## Elongation factor 1-alpha, oocyte form (eef1ao), Xenopus laevis [P17507]

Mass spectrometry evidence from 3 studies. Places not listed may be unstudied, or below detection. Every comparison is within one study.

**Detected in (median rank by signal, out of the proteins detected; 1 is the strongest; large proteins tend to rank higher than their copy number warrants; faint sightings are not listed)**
• animal cap blastomeres  rank 13 of 740 (1 study)
• oocytes  rank 1200 of 5100 (1 study)

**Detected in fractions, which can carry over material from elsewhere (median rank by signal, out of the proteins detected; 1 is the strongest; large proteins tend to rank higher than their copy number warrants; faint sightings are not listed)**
• egg extract, sucrose gradient fraction  rank 130 of 2000 (1 study)